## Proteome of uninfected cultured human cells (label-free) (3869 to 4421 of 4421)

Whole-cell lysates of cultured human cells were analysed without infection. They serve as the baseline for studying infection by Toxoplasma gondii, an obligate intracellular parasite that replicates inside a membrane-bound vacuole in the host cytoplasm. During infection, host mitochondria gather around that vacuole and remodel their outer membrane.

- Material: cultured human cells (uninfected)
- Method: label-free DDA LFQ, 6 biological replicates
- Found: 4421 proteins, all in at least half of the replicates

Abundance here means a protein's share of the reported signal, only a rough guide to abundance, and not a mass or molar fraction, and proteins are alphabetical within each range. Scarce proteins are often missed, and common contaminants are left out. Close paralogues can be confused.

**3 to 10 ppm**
- ABCC1 – Multidrug resistance-associated protein 1
- ABL2 – Tyrosine-protein kinase ABL2
- ACADS – Short-chain specific acyl-CoA dehydrogenase, mitochondrial
- ACADVL – Very long-chain specific acyl-CoA dehydrogenase, mitochondrial
- ACBD7 – Acyl-CoA-binding domain-containing protein 7
- ACTR6 – Actin-related protein 6
- ACYP1 – Acylphosphatase-1
- ADA – Adenosine deaminase
- AFF4 – AF4/FMR2 family member 4
- ALAS1 – 5-aminolevulinate synthase, non-specific, mitochondrial
- ALKBH1 – AlkB homolog 1, histone H2A dioxygenase
- AMFR – E3 ubiquitin-protein ligase AMFR
- AMMECR1 – Nuclear protein AMMECR1
- ANKMY2 – Ankyrin repeat and MYND domain-containing protein 2
- ANKRD27 – Ankyrin repeat domain-containing protein 27
- ANKRD28 – Serine/threonine-protein phosphatase 6 regulatory ankyrin repeat subunit A
- ANKRD54 – Ankyrin repeat domain-containing protein 54
- ANXA1 – Annexin A1
- AP1S1 – AP-1 complex subunit sigma-1A
- ARAF – Serine/threonine-protein kinase A-Raf
- ARG2 – Arginase-2, mitochondrial
- ARHGAP12 – Rho GTPase-activating protein 12
- ARHGEF12 – Rho guanine nucleotide exchange factor 12
- ARK2N – Protein ARK2N
- ARL1 – ADP-ribosylation factor-like protein 1
- ARL2 – ADP-ribosylation factor-like protein 2
- ARL8A – ADP-ribosylation factor-like protein 8A
- ARMC8 – Armadillo repeat-containing protein 8
- ASAH1 – Acid ceramidase
- ASMTL – Probable bifunctional dTTP/UTP pyrophosphatase/methyltransferase protein
- ATF7 – Cyclic AMP-dependent transcription factor ATF-7
- ATG7 – Ubiquitin-like modifier-activating enzyme ATG7
- ATG9A – Autophagy-related protein 9A
- ATP11C – Phospholipid-transporting ATPase IG
- ATP13A1 – Endoplasmic reticulum transmembrane helix translocase
- ATP6AP2 – Renin receptor
- ATRIP – ATR-interacting protein
- ATXN3 – Ataxin-3
- AVEN – Cell death regulator Aven
- B4GALT3 – Beta-1,4-galactosyltransferase 3
- BCL7B – B-cell CLL/lymphoma 7 protein family member B
- BORCS5 – BLOC-1-related complex subunit 5
- BORCS7 – BLOC-1-related complex subunit 7
- BPGM – Bisphosphoglycerate mutase
- BRAP – BRCA1-associated protein
- BUD13 – BUD13 homolog
- C11orf68 – UPF0696 protein C11orf68
- C15orf39 – Uncharacterized protein C15orf39
- C5orf22 – UPF0489 protein C5orf22
- C8orf82 – UPF0598 protein C8orf82
- CAAP1 – Caspase activity and apoptosis inhibitor 1
- CALCOCO1 – Calcium-binding and coiled-coil domain-containing protein 1
- CALCOCO2 – Calcium-binding and coiled-coil domain-containing protein 2
- CAMKK1 – Calcium/calmodulin-dependent protein kinase kinase 1
- CAMSAP3 – Calmodulin-regulated spectrin-associated protein 3
- CARNMT1 – Carnosine N-methyltransferase
- CASK – Peripheral plasma membrane protein CASK
- CASKIN2 – Caskin-2
- CBX4 – E3 SUMO-protein ligase CBX4
- CC2D1B – Coiled-coil and C2 domain-containing protein 1B
- CCDC88A – Girdin
- CCNH – Cyclin-H
- CDC45 – Cell division control protein 45 homolog
- CDK5RAP2 – CDK5 regulatory subunit-associated protein 2
- CENPC – Centromere protein C
- CENPU – Centromere protein U
- CEP250 – Centrosome-associated protein CEP250
- CEP43 – Centrosomal protein 43
- CETN3 – Centrin-3
- CHAC2 – Glutathione-specific gamma-glutamylcyclotransferase 2
- CHMP7 – Charged multivesicular body protein 7
- CHTF18 – Chromosome transmission fidelity protein 18 homolog
- CIAO2A – Cytosolic iron-sulfur assembly component 2A
- CIR1 – Corepressor interacting with RBPJ 1
- COG2 – Conserved oligomeric Golgi complex subunit 2
- COG5 – Conserved oligomeric Golgi complex subunit 5
- COG8 – Conserved oligomeric Golgi complex subunit 8
- COMMD6 – COMM domain-containing protein 6
- COPS7B – COP9 signalosome complex subunit 7b
- COQ7 – NADPH-dependent 3-demethoxyubiquinone 3-hydroxylase, mitochondrial
- CPSF4 – Cleavage and polyadenylation specificity factor subunit 4
- CST3 – Cystatin-C
- CTSB – Cathepsin B
- CUL4A – Cullin-4A
- CWC25 – Pre-mRNA-splicing factor CWC25 homolog
- DBT – Lipoamide acyltransferase component of branched-chain alpha-keto acid dehydrogenase complex, mitochondrial
- DERL2 – Derlin-2
- DHPS – Deoxyhypusine synthase
- DHRS7B – Dehydrogenase/reductase SDR family member 7B
- DIS3L2 – DIS3-like exonuclease 2
- DLX2/DLX5 – Homeobox protein DLX-2
- DMD – Dystrophin
- DNAJC1 – DnaJ homolog subfamily C member 1
- DPP9 – Dipeptidyl peptidase 9
- DTL – Denticleless protein homolog
- DTNA – Dystrobrevin alpha
- DUS1L – tRNA-dihydrouridine(16/17) synthase [NAD(P)(+)]-like
- DUS2 – tRNA-dihydrouridine(20) synthase [NAD(P)+]-like
- DYNC2LI1 – Cytoplasmic dynein 2 light intermediate chain 1
- DYRK1A – Dual specificity tyrosine-phosphorylation-regulated kinase 1A
- E2F4 – Transcription factor E2F4
- E4F1 – Transcription factor E4F1
- ECD – Protein ecdysoneless homolog
- EDRF1 – Erythroid differentiation-related factor 1
- EED – Polycomb protein EED
- EFL1 – Elongation factor-like GTPase 1
- EI24 – Etoposide-induced protein 2.4 homolog
- EIF1B – Eukaryotic translation initiation factor 1b
- ELF2 – ETS-related transcription factor Elf-2
- EPS8 – Epidermal growth factor receptor kinase substrate 8
- ESPL1 – Separin
- EXOC3 – Exocyst complex component 3
- EZH2 – Histone-lysine N-methyltransferase EZH2
- F11R – Junctional adhesion molecule A
- F8A1 – 40-kDa huntingtin-associated protein
- FAM118B – Protein FAM118B
- FAM91A1 – Protein FAM91A1
- FANCD2 – Fanconi anemia group D2 protein
- FCHO2 – F-BAR domain only protein 2
- FDFT1 – Squalene synthase
- FMC1 – Protein FMC1 homolog
- FNTA – Protein farnesyltransferase/geranylgeranyltransferase type-1 subunit alpha
- FOXO3 – Forkhead box protein O3
- GABPB1 – GA-binding protein subunit beta-1
- GALNT7 – N-acetylgalactosaminyltransferase 7
- GCHFR – GTP cyclohydrolase 1 feedback regulatory protein
- GDAP1 – Ganglioside-induced differentiation-associated protein 1
- GDAP2 – Ganglioside-induced differentiation-associated protein 2
- GEMIN4 – Gem-associated protein 4
- GEMIN8 – Gem-associated protein 8
- GHDC – GH3 domain-containing protein
- GLIPR2 – Golgi-associated plant pathogenesis-related protein 1
- GMEB1 – Glucocorticoid modulatory element-binding protein 1
- GMPPB – Mannose-1-phosphate guanylyltransferase catalytic subunit beta
- GNAI1 – Guanine nucleotide-binding protein G(i) subunit alpha-1
- GNB1L – Guanine nucleotide-binding protein subunit beta-like protein 1
- GOSR2 – Golgi SNAP receptor complex member 2
- GPAA1 – GPI-anchor transamidase component GPAA1
- GPC4 – Glypican-4
- GPD1L – Glycerol-3-phosphate dehydrogenase 1-like protein
- GRK2 – Beta-adrenergic receptor kinase 1
- GRPEL2 – GrpE protein homolog 2, mitochondrial
- GSE1 – Genetic suppressor element 1
- GTF2H2C/GTF2H2 – General transcription factor IIH subunit 2-like protein
- GTPBP6 – Putative GTP-binding protein 6
- GUF1 – Translation factor GUF1, mitochondrial
- HAUS3 – HAUS augmin-like complex subunit 3
- HDGFL3 – Hepatoma-derived growth factor-related protein 3
- HDHD2 – Haloacid dehalogenase-like hydrolase domain-containing protein 2
- HEATR5B – HEAT repeat-containing protein 5B
- HELZ – Probable helicase with zinc finger domain
- HIRA – Protein HIRA
- HMG20B – SWI/SNF-related matrix-associated actin-dependent regulator of chromatin subfamily E member 1-related
- HMGXB4 – HMG domain-containing protein 4
- HOXD13 – Homeobox protein Hox-D13
- HSPA12A – Heat shock 70 kDa protein 12A
- IAH1 – Isoamyl acetate-hydrolyzing esterase 1 homolog
- IGSF8 – Immunoglobulin superfamily member 8
- INPPL1 – Phosphatidylinositol 3,4,5-trisphosphate 5-phosphatase 2
- INTS11 – Integrator complex subunit 11
- IPO11 – Importin-11
- IREB2 – Iron-responsive element-binding protein 2
- ISCA1 – Iron-sulfur cluster assembly 1 homolog, mitochondrial
- ITGA6 – Integrin alpha-6
- JAGN1 – Protein jagunal homolog 1
- JPH1 – Junctophilin-1
- KATNA1 – Katanin p60 ATPase-containing subunit A1
- KHDC4 – KH homology domain-containing protein 4
- KIF20B – Kinesin-like protein KIF20B
- KLHDC4 – Kelch domain-containing protein 4
- KMT2D – Histone-lysine N-methyltransferase 2D
- L1RE1 – LINE-1 retrotransposable element ORF1 protein
- LAMB1 – Laminin subunit beta-1
- LATS1 – Serine/threonine-protein kinase LATS1
- LCMT2 – tRNA wybutosine-synthesizing protein 4
- LPCAT1 – Lysophosphatidylcholine acyltransferase 1
- LPP – Lipoma-preferred partner
- LYSMD1 – LysM and putative peptidoglycan-binding domain-containing protein 1
- LZIC – Protein LZIC
- MAIP1 – m-AAA protease-interacting protein 1, mitochondrial
- MAML1 – Mastermind-like protein 1
- MAP2K7 – Dual specificity mitogen-activated protein kinase kinase 7
- MARK1 – Serine/threonine-protein kinase MARK1
- MASTL – Serine/threonine-protein kinase greatwall
- MCAM – Cell surface glycoprotein MUC18
- MCM3AP – Germinal-center associated nuclear protein
- MCRIP2 – MAPK regulated corepressor interacting protein 2
- MCU – Calcium uniporter protein, mitochondrial
- MED25 – Mediator of RNA polymerase II transcription subunit 25
- MEN1 – Menin
- MFN2 – Mitofusin-2
- MIA2 – Melanoma inhibitory activity protein 2
- MIB1 – E3 ubiquitin-protein ligase MIB1
- MICOS13 – MICOS complex subunit MIC13
- MIER1 – Mesoderm induction early response protein 1
- MKLN1 – Muskelin
- MMS19 – MMS19 nucleotide excision repair protein homolog
- MOCS3 – Adenylyltransferase and sulfurtransferase MOCS3
- MORC3 – MORC family CW-type zinc finger protein 3
- MPC2 – Mitochondrial pyruvate carrier 2
- MPP7 – MAGUK p55 subfamily member 7
- MRTFA – Myocardin-related transcription factor A
- MTG1 – Mitochondrial ribosome-associated GTPase 1
- MVB12A – Multivesicular body subunit 12A
- MYO18A – Unconventional myosin-XVIIIa
- MYO1E – Unconventional myosin-Ie
- NAA20 – N-alpha-acetyltransferase 20
- NAA35 – N-alpha-acetyltransferase 35, NatC auxiliary subunit
- NAA40 – N-alpha-acetyltransferase 40
- NACC1 – Nucleus accumbens-associated protein 1
- NCAM1 – Neural cell adhesion molecule 1
- NCAPH2 – Condensin-2 complex subunit H2
- NCKIPSD – NCK-interacting protein with SH3 domain
- NCOA6 – Nuclear receptor coactivator 6
- NCOR2 – Nuclear receptor corepressor 2
- NCR3LG1 – Natural cytotoxicity triggering receptor 3 ligand 1
- NECAP1 – Adaptin ear-binding coat-associated protein 1
- NEFL – Neurofilament light polypeptide
- NEK7 – Serine/threonine-protein kinase Nek7
- NELFCD – Negative elongation factor C/D
- NEU1 – Sialidase-1
- NF2 – Merlin
- NHSL3 – NHS-like protein 3
- NIPSNAP3A – Protein NipSnap homolog 3A
- NR2C2AP – Nuclear receptor 2C2-associated protein
- NR2F2/NR2F1 – COUP transcription factor 2
- NSUN6 – tRNA (cytosine(72)-C(5))-methyltransferase NSUN6
- NT5C2 – Cytosolic purine 5'-nucleotidase
- NT5C3B – 7-methylguanosine phosphate-specific 5'-nucleotidase
- NTHL1 – Endonuclease III-like protein 1
- NUBPL – Iron-sulfur cluster transfer protein NUBPL
- NUDCD1 – NudC domain-containing protein 1
- OARD1 – ADP-ribose glycohydrolase OARD1
- ODR4 – Protein odr-4 homolog
- OPA3 – Optic atrophy 3 protein
- ORC4 – Origin recognition complex subunit 4
- OXR1 – Oxidation resistance protein 1
- OXSM – 3-oxoacyl-[acyl-carrier-protein] synthase, mitochondrial
- PABIR2 – PABIR family member 2
- PANK4 – 4'-phosphopantetheine phosphatase
- PAPSS2 – Bifunctional 3'-phosphoadenosine 5'-phosphosulfate synthase 2
- PARG – Poly(ADP-ribose) glycohydrolase
- PARP2 – Poly [ADP-ribose] polymerase 2
- PBXIP1 – Pre-B-cell leukemia transcription factor-interacting protein 1
- PCGF6 – Polycomb group RING finger protein 6
- PCID2 – PCI domain-containing protein 2
- PCYOX1 – Prenylcysteine oxidase 1
- PDE4DIP – Myomegalin
- PDP1 – [Pyruvate dehydrogenase [acetyl-transferring]]-phosphatase 1, mitochondrial
- PDPK1/PDPK2P – 3-phosphoinositide-dependent protein kinase 1
- PFKFB2 – 6-phosphofructo-2-kinase/fructose-2,6-bisphosphatase 2
- PHF2 – Lysine-specific demethylase PHF2
- PHF23 – PHD finger protein 23
- PIBF1 – Progesterone-induced-blocking factor 1
- PKMYT1 – Membrane-associated tyrosine- and threonine-specific cdc2-inhibitory kinase
- PLCB3 – 1-phosphatidylinositol 4,5-bisphosphate phosphodiesterase beta-3
- PLOD3 – Multifunctional procollagen lysine hydroxylase and glycosyltransferase LH3
- PODXL – Podocalyxin
- POLR1H – DNA-directed RNA polymerase I subunit RPA12
- POLR2G – DNA-directed RNA polymerase II subunit RPB7
- POLR3K – DNA-directed RNA polymerase III subunit RPC10
- PPFIBP1 – Liprin-beta-1
- PPIP5K2 – Inositol hexakisphosphate and diphosphoinositol-pentakisphosphate kinase 2
- PPP1R9B – Neurabin-2
- PPP4R1 – Serine/threonine-protein phosphatase 4 regulatory subunit 1
- PRPF18 – Pre-mRNA-splicing factor 18
- PTOV1 – Prostate tumor-overexpressed gene 1 protein
- PUS7L – Pseudouridylate synthase PUS7L
- QSOX2 – Sulfhydryl oxidase 2
- RAB18 – Ras-related protein Rab-18
- RAB23 – Ras-related protein Rab-23
- RAB24 – Ras-related protein Rab-24
- RAB4A – Ras-related protein Rab-4A
- RABAC1 – Prenylated Rab acceptor protein 1
- RABEP2 – Rab GTPase-binding effector protein 2
- RAD51AP1 – RAD51-associated protein 1
- RAD51C – DNA repair protein RAD51 homolog 3
- RAD54L2 – Helicase ARIP4
- RALGAPB – Ral GTPase-activating protein subunit beta
- RANBP10 – Ran-binding protein 10
- RAPH1 – Ras-associated and pleckstrin homology domains-containing protein 1
- RBPJ – Recombining binding protein suppressor of hairless
- RCHY1 – RING finger and CHY zinc finger domain-containing protein 1
- RCOR3 – REST corepressor 3
- REL – Proto-oncogene c-Rel
- RETREG3 – Reticulophagy regulator 3
- RFX1 – MHC class II regulatory factor RFX1
- RIPK2 – Receptor-interacting serine/threonine-protein kinase 2
- RLIM – E3 ubiquitin-protein ligase RLIM
- RMI2 – RecQ-mediated genome instability protein 2
- RNF220 – E3 ubiquitin-protein ligase RNF220
- RNF25 – E3 ubiquitin-protein ligase RNF25
- RNF7 – RING-box protein 2
- RPS27L – Ribosomal protein eS27-like
- RPTOR – Regulatory-associated protein of mTOR
- RRAGA/RRAGB – Ras-related GTP-binding protein A
- RRAGC/RRAGD – Ras-related GTP-binding protein C
- RREB1 – Ras-responsive element-binding protein 1
- RSBN1 – Lysine-specific demethylase 9
- RSRC1 – Serine/Arginine-related protein 53
- RTN1 – Reticulon-1
- SAAL1 – Protein SAAL1
- SALL2 – Sal-like protein 2
- SARM1 – NAD(+) hydrolase SARM1
- SCLY – Selenocysteine lyase
- SDHAF2 – Succinate dehydrogenase assembly factor 2, mitochondrial
- SEC11A – Signal peptidase complex catalytic subunit SEC11A
- SEC24A – Protein transport protein Sec24A
- SENP1 – Sentrin-specific protease 1
- SGSH – N-sulphoglucosamine sulphohydrolase
- SHC1 – SHC-transforming protein 1
- SHQ1 – Protein SHQ1 homolog
- SIL1 – Nucleotide exchange factor SIL1
- SIX1/SIX2 – Homeobox protein SIX1
- SKA1 – SKA complex subunit 1
- SLC25A12 – Electrogenic aspartate/glutamate antiporter SLC25A12, mitochondrial
- SLC25A19 – Mitochondrial thiamine pyrophosphate carrier
- SLC2A1 – Solute carrier family 2, facilitated glucose transporter member 1
- SLC4A7 – Sodium bicarbonate cotransporter 3
- SLC7A6OS – Probable RNA polymerase II nuclear localization protein SLC7A6OS
- SLMAP – Sarcolemmal membrane-associated protein
- SMAD1 – Mothers against decapentaplegic homolog 1
- SNTB1 – Beta-1-syntrophin
- SNX15 – Sorting nexin-15
- SPAG7 – Sperm-associated antigen 7
- SRXN1 – Sulfiredoxin-1
- STAM2 – Signal transducing adapter molecule 2
- STK3 – Serine/threonine-protein kinase 3
- STK38L – Serine/threonine-protein kinase 38-like
- STX6 – Syntaxin-6
- STXBP4 – Syntaxin-binding protein 4
- SUN2 – SUN domain-containing protein 2
- SUSD5 – Sushi domain-containing protein 5
- TAB2 – TGF-beta-activated kinase 1 and MAP3K7-binding protein 2
- TACC1 – Transforming acidic coiled-coil-containing protein 1
- TAF12 – Transcription initiation factor TFIID subunit 12
- TAF6L – TAF6-like RNA polymerase II p300/CBP-associated factor-associated factor 65 kDa subunit 6L
- TBK1 – Serine/threonine-protein kinase TBK1
- TCF12 – Transcription factor 12
- TDG – G/T mismatch-specific thymine DNA glycosylase
- TFDP1 – Transcription factor Dp-1
- TGS1 – Trimethylguanosine synthase
- THAP4 – Peroxynitrite isomerase THAP4
- THEM4 – Acyl-coenzyme A thioesterase THEM4
- TMEM201 – Transmembrane protein 201
- TMOD1 – Tropomodulin-1
- TNIK – TRAF2 and NCK-interacting protein kinase
- TNIP1 – TNFAIP3-interacting protein 1
- TONSL – Tonsoku-like protein
- TPM2 – Tropomyosin beta chain
- TRAPPC12 – Trafficking protein particle complex subunit 12
- TRAPPC5 – Trafficking protein particle complex subunit 5
- TRMT10A – tRNA methyltransferase 10 homolog A
- TRNAU1AP – tRNA selenocysteine 1-associated protein 1
- TTC19 – Tetratricopeptide repeat protein 19, mitochondrial
- TTI1 – TELO2-interacting protein 1 homolog
- TUBGCP3 – Gamma-tubulin complex component 3
- TUBGCP6 – Gamma-tubulin complex component 6
- TXNDC15 – Thioredoxin domain-containing protein 15
- TYSND1 – Peroxisomal leader peptide-processing protease
- UACA – Uveal autoantigen with coiled-coil domains and ankyrin repeats
- UAP1L1 – UDP-N-acetylhexosamine pyrophosphorylase-like protein 1
- UBAC1 – Ubiquitin-associated domain-containing protein 1
- UBE2G1 – Ubiquitin-conjugating enzyme E2 G1
- UBE2R2 – Ubiquitin-conjugating enzyme E2 R2
- UBL7 – Ubiquitin-like protein 7
- UBXN6 – UBX domain-containing protein 6
- USP33 – Ubiquitin carboxyl-terminal hydrolase 33
- VHL – von Hippel-Lindau disease tumor suppressor
- VIPAS39 – Spermatogenesis-defective protein 39 homolog
- VPS33A – Vacuolar protein sorting-associated protein 33A
- VPS35L – VPS35 endosomal protein-sorting factor-like
- VPS36 – Vacuolar protein-sorting-associated protein 36
- VPS37B – Vacuolar protein sorting-associated protein 37B
- VPS51 – Vacuolar protein sorting-associated protein 51 homolog
- VRK2 – Serine/threonine-protein kinase VRK2
- VRK3 – Serine/threonine-protein kinase VRK3
- WASF1 – Actin-binding protein WASF1
- WASHC3 – WASH complex subunit 3
- WDR81 – WD repeat-containing protein 81
- WRAP53 – Telomerase Cajal body protein 1
- XIAP – E3 ubiquitin-protein ligase XIAP
- ZBED1 – E3 SUMO-protein ligase ZBED1
- ZFP36L2 – mRNA decay activator protein ZFP36L2
- ZMIZ2/ZMIZ1 – Zinc finger MIZ domain-containing protein 2
- ZMYND8 – MYND-type zinc finger-containing chromatin reader ZMYND8
- ZNF22 – Zinc finger protein 22
- ZNF330 – Zinc finger protein 330
- ZNF444 – Zinc finger protein 444
- ZNF48 – Zinc finger protein 48
- ZNF512B – Zinc finger protein 512B
- ZNF689 – Zinc finger protein 689
- ZNF706 – Zinc finger protein 706
- ZNHIT2 – Zinc finger HIT domain-containing protein 2

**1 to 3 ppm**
- ABCC4 – ATP-binding cassette sub-family C member 4
- ALG13 – UDP-N-acetylglucosamine transferase subunit ALG13
- ALKBH7 – Alpha-ketoglutarate-dependent dioxygenase alkB homolog 7, mitochondrial
- ARAP1 – Arf-GAP with Rho-GAP domain, ANK repeat and PH domain-containing protein 1
- ARL15 – ADP-ribosylation factor-like protein 15
- ARRB1 – Beta-arrestin-1
- ATAD5 – ATPase family AAA domain-containing protein 5
- ATP6V0C – V-type proton ATPase 16 kDa proteolipid subunit c
- ATP7B – Copper-transporting ATPase 2
- BAD – Bcl2-associated agonist of cell death
- BEND3 – BEN domain-containing protein 3
- BRCA1 – Breast cancer type 1 susceptibility protein
- BRPF1 – Peregrin
- C17orf75 – Protein Njmu-R1
- C7orf25 – UPF0415 protein C7orf25
- CCDC9 – Coiled-coil domain-containing protein 9
- CCNK – Cyclin-K
- CDC25C – M-phase inducer phosphatase 3
- CDK13 – Cyclin-dependent kinase 13
- CKAP2L – Cytoskeleton-associated protein 2-like
- CLGN – Calmegin
- CLK2 – Dual specificity protein kinase CLK2
- COG3 – Conserved oligomeric Golgi complex subunit 3
- CPLX1 – Complexin-1
- CPNE2 – Copine-2
- CPNE8 – Copine-8
- CRAT – Carnitine O-acetyltransferase
- CRTC2 – CREB-regulated transcription coactivator 2
- CUEDC2 – CUE domain-containing protein 2
- DCP1B – mRNA-decapping enzyme 1B
- DDX12P – Putative ATP-dependent DNA helicase DDX12
- DENND4C – DENN domain-containing protein 4C
- DERA – Deoxyribose-phosphate aldolase
- DHCR24 – Delta(24)-sterol reductase
- DHRS7 – Dehydrogenase/reductase SDR family member 7
- DLG3 – Disks large homolog 3
- DPH1 – 2-(3-amino-3-carboxypropyl)histidine synthase subunit 1
- DYNC2I1 – Cytoplasmic dynein 2 intermediate chain 1
- EBF3 – Transcription factor COE3
- EHMT2 – Histone-lysine N-methyltransferase EHMT2
- EPB41L5 – Band 4.1-like protein 5
- ERCC4 – DNA repair endonuclease XPF
- ETFDH – Electron transfer flavoprotein-ubiquinone oxidoreductase, mitochondrial
- FARP2 – FERM, ARHGEF and pleckstrin domain-containing protein 2
- FBXL18 – F-box/LRR-repeat protein 18
- FEM1B – Protein fem-1 homolog B
- FKBP9/FKBP9P1 – Peptidyl-prolyl cis-trans isomerase FKBP9
- FUCA2 – Plasma alpha-L-fucosidase
- GFER – FAD-linked sulfhydryl oxidase ALR
- GK/GK3 – Glycerol kinase
- GLT8D1 – Glycosyltransferase 8 domain-containing protein 1
- GPCPD1 – Glycerophosphocholine phosphodiesterase GPCPD1
- HMGCL – Hydroxymethylglutaryl-CoA lyase, mitochondrial
- HOXA10 – Homeobox protein Hox-A10
- HSD17B8 – (3R)-3-hydroxyacyl-CoA dehydrogenase
- HTT – Huntingtin
- IFT25 – Intraflagellar transport protein 25 homolog
- INTS6 – Integrator complex subunit 6
- INTS9 – Integrator complex subunit 9
- IRF2BPL – Probable E3 ubiquitin-protein ligase IRF2BPL
- JUN – Transcription factor Jun
- KANSL3 – KAT8 regulatory NSL complex subunit 3
- KHDRBS3 – KH domain-containing, RNA-binding, signal transduction-associated protein 3
- KIAA1671 – Uncharacterized protein KIAA1671
- KIAA2013 – Uncharacterized protein KIAA2013
- LANCL2 – LanC-like protein 2
- LENG1 – Leukocyte receptor cluster member 1
- LIN9 – Protein lin-9 homolog
- LMO7 – LIM domain only protein 7
- LONRF2 – LON peptidase N-terminal domain and RING finger protein 2
- LRRC1 – Leucine-rich repeat-containing protein 1
- MCRS1 – Microspherule protein 1
- ME1 – NADP-dependent malic enzyme
- MED24 – Mediator of RNA polymerase II transcription subunit 24
- MED31 – Mediator of RNA polymerase II transcription subunit 31
- MED9 – Mediator of RNA polymerase II transcription subunit 9
- MGST2 – Microsomal glutathione S-transferase 2
- NCAPG2 – Condensin-2 complex subunit G2
- NCOA2 – Nuclear receptor coactivator 2
- OIP5 – Protein Mis18-beta
- OTUD7B – OTU domain-containing protein 7B
- OVCA2 – Esterase OVCA2
- OXLD1 – Oxidoreductase-like domain-containing protein 1
- P3H3 – Prolyl 3-hydroxylase 3
- PACS1 – Phosphofurin acidic cluster sorting protein 1
- PALS1 – Protein PALS1
- PDLIM3 – PDZ and LIM domain protein 3
- PIK3R2 – Phosphatidylinositol 3-kinase regulatory subunit beta
- POGLUT1 – Protein O-glucosyltransferase 1
- POLR2M – DNA-directed RNA polymerase II subunit GRINL1A
- PON2 – Serum paraoxonase/arylesterase 2
- PRR3 – Proline-rich protein 3
- PTDSS2 – Phosphatidylserine synthase 2
- PTPN13 – Tyrosine-protein phosphatase non-receptor type 13
- QSER1 – Glutamine and serine-rich protein 1
- RAB11A – Ras-related protein Rab-11A
- RAB8B – Ras-related protein Rab-8B
- RINT1 – RAD50-interacting protein 1
- RPS6KA5 – Ribosomal protein S6 kinase alpha-5
- RPUSD4 – Pseudouridylate synthase RPUSD4, mitochondrial
- RRM2B – Ribonucleoside-diphosphate reductase subunit M2 B
- RTL8C – Retrotransposon Gag-like protein 8C
- RXRG/RXRA/RXRB – Retinoic acid receptor RXR-gamma
- SBF1 – Myotubularin-related protein 5
- SCARB1 – Scavenger receptor class B member 1
- SCD – Stearoyl-CoA desaturase
- SKA2 – Spindle and kinetochore-associated protein 2
- SKA3 – Spindle and kinetochore-associated protein 3
- SKP2 – S-phase kinase-associated protein 2
- SLC12A9 – Solute carrier family 12 member 9
- SLC39A10 – Zinc transporter ZIP10
- SLC7A1 – High affinity cationic amino acid transporter 1
- SMG5 – Nonsense-mediated mRNA decay factor SMG5
- SMPD4 – Sphingomyelin phosphodiesterase 4
- SNX30 – Sorting nexin-30
- SORT1 – Sortilin
- SPINDOC – Spindlin interactor and repressor of chromatin-binding protein
- SPPL2A – Signal peptide peptidase-like 2A
- SPTLC2 – Serine palmitoyltransferase 2
- SSX2IP – Afadin- and alpha-actinin-binding protein
- STK25 – Serine/threonine-protein kinase 25
- STK38 – Serine/threonine-protein kinase 38
- STXBP2 – Syntaxin-binding protein 2
- TCF3 – Transcription factor E2-alpha
- THNSL1 – Threonine synthase-like 1
- TJAP1 – Tight junction-associated protein 1
- TLK1 – Serine/threonine-protein kinase tousled-like 1
- TMED2 – Transmembrane emp24 domain-containing protein 2
- TNRC6A – Trinucleotide repeat-containing gene 6A protein
- TOM1L1 – TOM1-like protein 1
- TPD52L1 – Tumor protein D53
- TRAF2 – TNF receptor-associated factor 2
- TRAF6 – TNF receptor-associated factor 6
- TRAPPC2L – Trafficking protein particle complex subunit 2-like protein
- TTC28 – Tetratricopeptide repeat protein 28
- TTF1 – Transcription termination factor 1
- TTL – Tubulin--tyrosine ligase
- UBE2J1 – Ubiquitin-conjugating enzyme E2 J1
- UNC119 – Protein unc-119 homolog A
- USF1 – Upstream stimulatory factor 1
- USP47 – Ubiquitin carboxyl-terminal hydrolase 47
- VMP1 – Vacuole membrane protein 1
- WDR11 – WD repeat-containing protein 11
- WDR54 – WD repeat-containing protein 54
- WIPF1 – WAS/WASL-interacting protein family member 1
- WIPF2 – WAS/WASL-interacting protein family member 2
- YIPF3 – Protein YIPF3
- YIPF4 – Protein YIPF4
- ZC3H7B – Zinc finger CCCH domain-containing protein 7B
- ZDHHC5 – Palmitoyltransferase ZDHHC5
- ZIC5 – Zinc finger protein ZIC 5
- ZNRF2 – E3 ubiquitin-protein ligase ZNRF2

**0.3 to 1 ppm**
- AMD1 – S-adenosylmethionine decarboxylase proenzyme
- ARHGEF26 – Rho guanine nucleotide exchange factor 26
- COPS9 – COP9 signalosome complex subunit 9
- GTF3C6 – General transcription factor 3C polypeptide 6
- KLHL11 – Kelch-like protein 11
- RABGEF1 – Rab5 GDP/GTP exchange factor
- TBC1D9B – TBC1 domain family member 9B